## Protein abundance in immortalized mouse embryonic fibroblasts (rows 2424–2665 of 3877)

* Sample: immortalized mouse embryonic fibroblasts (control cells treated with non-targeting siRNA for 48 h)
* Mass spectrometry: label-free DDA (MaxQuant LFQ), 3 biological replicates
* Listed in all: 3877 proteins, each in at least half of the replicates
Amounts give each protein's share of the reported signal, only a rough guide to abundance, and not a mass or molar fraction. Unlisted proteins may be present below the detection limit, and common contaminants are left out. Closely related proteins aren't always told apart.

| Symbol | Share (ppm) | Found in |
| --- | --- | --- |
| Cdc123 | 30 | 3/3 |
| Cdc73 | 30 | 3/3 |
| Ssr1 | 30 | 3/3 |
| Eif4ebp2 | 30 | 3/3 |
| Atg16l1 | 30 | 3/3 |
| Hspb6 | 30 | 3/3 |
| Eif1ad | 30 | 3/3 |
| Pld3 | 29 | 3/3 |
| Reep5 | 29 | 3/3 |
| Ddhd2 | 29 | 3/3 |
| Rabepk | 29 | 3/3 |
| Ercc6 | 29 | 3/3 |
| Polr2h | 29 | 3/3 |
| Phactr4 | 29 | 3/3 |
| Pik3c2a | 29 | 3/3 |
| Imp4 | 29 | 3/3 |
| Sqor | 29 | 3/3 |
| Bles03 | 29 | 3/3 |
| Anapc4 | 29 | 3/3 |
| Appl1 | 29 | 3/3 |
| Cpsf7 | 29 | 3/3 |
| Tbl2 | 29 | 3/3 |
| Kgd4 | 29 | 3/3 |
| Ttc9c | 29 | 3/3 |
| Tcf25 | 29 | 3/3 |
| Cdk6 | 29 | 3/3 |
| Ubxn7 | 29 | 3/3 |
| Zyg11b | 29 | 3/3 |
| Ndufs6 | 29 | 3/3 |
| Gtf3c5 | 29 | 3/3 |
| Slc25a11 | 29 | 3/3 |
| Cyb5a | 29 | 3/3 |
| Emg1 | 29 | 3/3 |
| Zranb2 | 29 | 3/3 |
| Mettl13 | 29 | 3/3 |
| Ndufs8 | 29 | 3/3 |
| Wdr46 | 29 | 3/3 |
| Slfn9 | 29 | 3/3 |
| Eci2 | 29 | 3/3 |
| Rbm5 | 28 | 3/3 |
| Exosc1 | 28 | 3/3 |
| Wasf2 | 28 | 3/3 |
| Tp53bp1 | 28 | 3/3 |
| Scarb1 | 28 | 3/3 |
| Unc119b | 28 | 3/3 |
| Snx7 | 28 | 3/3 |
| Gmpr2 | 28 | 3/3 |
| Akt1s1 | 28 | 3/3 |
| Pdpk1 | 28 | 3/3 |
| Gatd3 | 28 | 3/3 |
| Pelo | 28 | 3/3 |
| Smap1 | 28 | 3/3 |
| Eps8 | 28 | 3/3 |
| Pik3r4 | 28 | 3/3 |
| Tuba4a | 28 | 3/3 |
| Nubp2 | 28 | 3/3 |
| Ociad1 | 28 | 3/3 |
| Mia3 | 28 | 3/3 |
| Gja1 | 28 | 3/3 |
| Vps36 | 28 | 3/3 |
| Bcar1 | 28 | 3/3 |
| Efl1 | 28 | 3/3 |
| Sec11a | 28 | 3/3 |
| Haus5 | 28 | 3/3 |
| Paip1 | 28 | 3/3 |
| Commd8 | 28 | 3/3 |
| Naga | 28 | 3/3 |
| Tbc1d8b | 28 | 3/3 |
| Cpd | 28 | 3/3 |
| Mrpl3 | 28 | 3/3 |
| Ubqln4 | 28 | 3/3 |
| Nedd1 | 28 | 3/3 |
| Rcl1 | 28 | 3/3 |
| Cttnbp2nl | 28 | 3/3 |
| Dus3l | 28 | 3/3 |
| Atp6v0a1 | 28 | 3/3 |
| Vta1 | 28 | 3/3 |
| Mtarc2 | 28 | 3/3 |
| Pgm3 | 28 | 3/3 |
| Dcaf7 | 28 | 3/3 |
| Myo9b | 28 | 3/3 |
| Ppwd1 | 28 | 3/3 |
| Nol8 | 28 | 3/3 |
| Scaf8 | 28 | 3/3 |
| Rfc1 | 28 | 3/3 |
| Ppih | 27 | 3/3 |
| Ppm1f | 27 | 3/3 |
| Tomm22 | 27 | 3/3 |
| Mrps5 | 27 | 3/3 |
| Nup58 | 27 | 3/3 |
| Chchd6 | 27 | 3/3 |
| Vcam1 | 27 | 3/3 |
| Opa1 | 27 | 3/3 |
| Purb | 27 | 3/3 |
| Cc2d1a | 27 | 3/3 |
| Fblim1 | 27 | 3/3 |
| Abhd14b | 27 | 3/3 |
| Zmpste24 | 27 | 3/3 |
| Ano10 | 27 | 3/3 |
| Svil | 27 | 3/3 |
| Impa2 | 27 | 3/3 |
| Trim25 | 27 | 3/3 |
| Mcu | 27 | 3/3 |
| Stt3b | 27 | 3/3 |
| Yars2 | 27 | 3/3 |
| Grb10 | 27 | 3/3 |
| Pex19 | 27 | 3/3 |
| Myo7a | 27 | 3/3 |
| Plekho2 | 27 | 3/3 |
| Prps2 | 27 | 3/3 |
| Gyg1 | 27 | 3/3 |
| Exoc2 | 27 | 3/3 |
| Nle1 | 27 | 3/3 |
| Stom | 27 | 3/3 |
| Zfpl1 | 27 | 3/3 |
| Usp24 | 27 | 3/3 |
| Abcf3 | 27 | 3/3 |
| Myl9 | 27 | 3/3 |
| Arhgap17 | 27 | 3/3 |
| Topbp1 | 26 | 3/3 |
| Ccs | 26 | 3/3 |
| Ltbp1 | 26 | 3/3 |
| Atg5 | 26 | 3/3 |
| Anapc2 | 26 | 3/3 |
| Esyt2 | 26 | 3/3 |
| Chtf18 | 26 | 3/3 |
| Dnm1 | 26 | 3/3 |
| Wasl | 26 | 3/3 |
| Rragc/Rragd | 26 | 3/3 |
| Sfr1 | 26 | 3/3 |
| Gnl2 | 26 | 3/3 |
| Golga1 | 26 | 3/3 |
| Brd3 | 26 | 3/3 |
| Relch | 26 | 3/3 |
| Stat6 | 26 | 3/3 |
| Kif1b | 26 | 3/3 |
| Wdr70 | 26 | 3/3 |
| Cnot2 | 26 | 3/3 |
| Aarsd1 | 26 | 3/3 |
| Tmed5 | 26 | 3/3 |
| Cbx1 | 26 | 3/3 |
| Kcmf1 | 26 | 3/3 |
| Pawr | 26 | 3/3 |
| Upf2 | 26 | 3/3 |
| Clpx | 26 | 3/3 |
| Atp5mf | 26 | 3/3 |
| Rad51 | 26 | 3/3 |
| Decr1 | 26 | 3/3 |
| Cdh2 | 26 | 3/3 |
| Vmp1 | 26 | 3/3 |
| Fbxo30 | 26 | 3/3 |
| Vps25 | 26 | 3/3 |
| Echs1 | 26 | 3/3 |
| Prkab1 | 26 | 3/3 |
| Mtx1 | 26 | 3/3 |
| Tradd | 26 | 3/3 |
| Spg21 | 25 | 3/3 |
| Trmt2a | 25 | 3/3 |
| Yap1 | 25 | 3/3 |
| Dusp14 | 25 | 3/3 |
| Ndufs3 | 25 | 3/3 |
| Pfdn5 | 25 | 3/3 |
| Itch | 25 | 3/3 |
| Pola2 | 25 | 3/3 |
| Poglut2 | 25 | 3/3 |
| Nsa2 | 25 | 3/3 |
| Niban1 | 25 | 3/3 |
| Yme1l1 | 25 | 3/3 |
| Wdr4 | 25 | 3/3 |
| Lman2 | 25 | 3/3 |
| Casp6 | 25 | 3/3 |
| Rnf114 | 25 | 3/3 |
| Clptm1 | 25 | 3/3 |
| Kdm2a | 25 | 3/3 |
| Acsl1 | 25 | 3/3 |
| Sipa1 | 25 | 3/3 |
| Gtf2b | 25 | 3/3 |
| Znf330 | 25 | 3/3 |
| Tmx1 | 25 | 3/3 |
| Usp8 | 25 | 3/3 |
| Man2a1 | 25 | 3/3 |
| Ncor2 | 25 | 3/3 |
| Mrps7 | 25 | 3/3 |
| Ndufv2 | 25 | 3/3 |
| Rnaseh2b | 25 | 3/3 |
| Trir | 25 | 3/3 |
| Ddx24 | 25 | 3/3 |
| Srbd1 | 25 | 3/3 |
| Arhgef7 | 25 | 3/3 |
| Micos13 | 25 | 3/3 |
| Gng5 | 25 | 3/3 |
| Arpc5l | 25 | 3/3 |
| Lamtor1 | 25 | 3/3 |
| Ufsp2 | 25 | 3/3 |
| Atp5me | 25 | 3/3 |
| Eps15 | 24 | 3/3 |
| Bola2 | 24 | 2/3 |
| Slc25a10 | 24 | 3/3 |
| Ccdc43 | 24 | 3/3 |
| Rabep2 | 24 | 3/3 |
| Phip | 24 | 3/3 |
| Srpk2 | 24 | 3/3 |
| Ifi30 | 24 | 3/3 |
| Nudcd3 | 24 | 3/3 |
| Ranbp9 | 24 | 3/3 |
| Scamp2 | 24 | 3/3 |
| Prkra | 24 | 3/3 |
| Fkbp7 | 24 | 3/3 |
| Itsn1 | 24 | 3/3 |
| Wrnip1 | 24 | 3/3 |
| Stk4 | 24 | 3/3 |
| Mfn1 | 24 | 3/3 |
| Srgap2 | 24 | 3/3 |
| Pex5 | 24 | 3/3 |
| Chmp3 | 24 | 3/3 |
| Qrich1 | 24 | 3/3 |
| Fam83h | 24 | 3/3 |
| Xrcc5 | 24 | 3/3 |
| Ece1 | 24 | 3/3 |
| Thoc6 | 24 | 3/3 |
| Rbm26 | 24 | 3/3 |
| Sec61b | 24 | 3/3 |
| Smad4 | 23 | 3/3 |
| Ccnh | 23 | 3/3 |
| Lig3 | 23 | 3/3 |
| Mxra7 | 23 | 3/3 |
| Emc3 | 23 | 3/3 |
| Nab2 | 23 | 3/3 |
| Rhog | 23 | 3/3 |
| Pdlim4 | 23 | 3/3 |
| Srp14 | 23 | 3/3 |
| Lsm3 | 23 | 3/3 |
| Max | 23 | 3/3 |
| Heatr6 | 23 | 3/3 |
| Nfs1 | 23 | 3/3 |
| Prmt7 | 23 | 3/3 |
| Tmem11 | 23 | 3/3 |
| Tbce | 23 | 3/3 |
| Otud6b | 23 | 3/3 |
| Ndufb10 | 23 | 3/3 |
| Gphn | 23 | 3/3 |
| Bccip | 23 | 3/3 |